**Cryptococcus neoformans Conidiation-specific protein 6 (CNAG_03759)**

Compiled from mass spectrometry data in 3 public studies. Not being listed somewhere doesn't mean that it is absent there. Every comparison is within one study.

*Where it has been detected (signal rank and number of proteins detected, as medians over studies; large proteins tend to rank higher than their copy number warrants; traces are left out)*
cultured cells	no. 360 of 2700 (3 studies, 320 to 1500)

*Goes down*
DMEM at 37°C and 5% CO2 vs YPD at 30°C, wild type — Cryptococcus neoformans KN99 cells — 1.9-fold (n=4)
latent isolate UgCl223 vs reference strain KN99α — Cryptococcus neoformans serotype A strains cultured in YPD broth — 2.5-fold (n=4)